# Iron uptake system component EfeO (efeO) in Escherichia coli

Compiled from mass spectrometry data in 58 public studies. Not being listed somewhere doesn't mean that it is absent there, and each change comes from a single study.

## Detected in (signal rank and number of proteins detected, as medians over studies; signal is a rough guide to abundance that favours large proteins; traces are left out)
cultured cells (Escherichia coli with Escherichia virus T7) — no. 320 of 2700 (1 study)
cultured cells — no. 540 of 1800 (47 studies, middle half 300 to 880)
biofilm (Proteus mirabilis with Escherichia coli) — no. 1200 of 5300 (1 study)
biofilm (Proteus mirabilis with Escherichia coli with Enterococcus faecalis) — no. 1400 of 5700 (1 study)
cultured cells (Escherichia coli with Piromyces finnis) — no. 990 of 1600 (1 study)
biofilm — no. 1300 of 2400 (1 study)
cultured cells (Escherichia coli with Escherichia phage hildybeyeler) — no. 1400 of 2400 (1 study)
SNU-C5 cells (Homo sapiens with Escherichia coli) — no. 3300 of 9100 (1 study)

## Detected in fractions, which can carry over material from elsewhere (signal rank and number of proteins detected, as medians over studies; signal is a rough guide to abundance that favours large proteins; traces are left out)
cultured cells, insoluble fraction — no. 150 of 2100 (1 study)
cultured cells, 50S ribosomal subunits — no. 100 of 560 (1 study)
cultured cells, soluble fraction — no. 230 of 2100 (1 study)
cultured cells, extracellular vesicles — no. 130 of 580 (1 study)
culture medium (Escherichia phage lambda with Escherichia coli) — no. 210 of 1500 (1 study)
colony biofilm, outer membrane and extracellular matrix — no. 170 of 610 (1 study)
cultured cells, protein aggregates — no. 590 of 2400 (1 study)

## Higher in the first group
nanopillar surface NW-850-5 vs smooth titanium control surface, in Escherichia coli K12 cells recovered from titanium discs after 24 h: 2.9× (n=3)
fur deletion vs wild type, anaerobic growth, in uropathogenic Escherichia coli CFT073 cells grown in MOPS glucose minimal medium: 20× (n=3)
fur ryhB double deletion vs wild type, anaerobic growth, in uropathogenic Escherichia coli CFT073 cells grown in MOPS glucose minimal medium: 15× (n=3)
fur ryhB double deletion vs wild type, aerobic growth, in uropathogenic Escherichia coli CFT073 cells grown in MOPS glucose minimal medium: 3.4× (n=3)
aerobic vs anaerobic growth, wild type, in uropathogenic Escherichia coli CFT073 cells grown in MOPS glucose minimal medium: 10× (n=3); this study has 5 more such comparisons
90 min outgrowth vs stationary phase (0 min), in Escherichia coli K-12 cells growing in LB: 6.9× (n=2)
2,2'-dipyridyl (iron chelation) vs no chelator, in tusA deletion, in Escherichia coli BW25113 cells grown anaerobically in LB with nitrate: 130× (n=3)
0.95 mM glyphosate from start (chronic) vs vehicle control, in Escherichia coli K-12 MG1655 cultures in minimal medium: 1.9× (n=3)
glucose plus casamino acids vs glucose only, argR deletion, in Escherichia coli BW25113 cells grown in M9 minimal medium: 2× (n=3)
tolC ybjP double deletion vs wild type, exponential phase, in Escherichia coli BW25113 cells grown in Mueller Hinton broth, exponential phase: 1.5× (n=3)
EPEC-0 infection (2 h) vs uninfected, in human SNU-C5 colorectal cancer cells: 6.8× (n=2)
EPEC-1 infection (2 h) vs uninfected, in human SNU-C5 colorectal cancer cells: 34× (n=2)
EPEC-2 infection (2 h) vs uninfected, in human SNU-C5 colorectal cancer cells: 24× (n=2)
EPEC-1 TirAA infection (2 h) vs uninfected, in human SNU-C5 colorectal cancer cells: 38× (n=2)

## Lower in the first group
early stationary phase vs exponential phase, in Escherichia coli K-12 DH5α cells grown in M9LB medium: 1.7× (n=3)
exponential phase vs lag phase, in OOPS interphase (protein-RNA adducts) from UV-cross-linked Escherichia coli K-12 DH5α cells grown in M9LB medium: 1.5× (n=3)
early stationary phase vs exponential phase, in OOPS interphase (protein-RNA adducts) from UV-cross-linked Escherichia coli K-12 DH5α cells grown in M9LB medium: 1.9× (n=3)
nitroxoline-resistant mutant M7 vs wild type, in Escherichia coli ATCC 25922 grown to early stationary phase in Mueller-Hinton broth: 1.9× (n=4)
nitroxoline-resistant mutant M10 vs wild type, in Escherichia coli ATCC 25922 grown to early stationary phase in Mueller-Hinton broth: 2.3× (n=4)
lon E240K suppressor vs rnpA49 parent, both at 30 C, in Escherichia coli K-12 MG1655 cultures: 1.7× (n=2)
lon E240K suppressor vs rnpA49 parent, both at 40 C, in Escherichia coli K-12 MG1655 cultures: 1.8× (n=2)
5x rnpA49 amplification vs rnpA49 parent, both at 30 C, in Escherichia coli K-12 MG1655 cultures: 1.7× (n=2)
5x rnpA49 amplification vs rnpA49 parent, both at 40 C, in Escherichia coli K-12 MG1655 cultures: 1.6× (n=2)
corramycin (0.125x MIC) vs DMSO, in Escherichia coli ATCC 25922 cells grown in LB to early stationary phase: 3× (n=4)
Resc4 expression vs natural metC expression, in soluble fraction of E. coli delta metC cells grown in minimal medium to stationary phase: 1.7× (n=3)

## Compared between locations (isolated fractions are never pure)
outer membrane vesicles vs parent whole bacteria, in Escherichia coli cultured cells: 8.2× higher (n=3)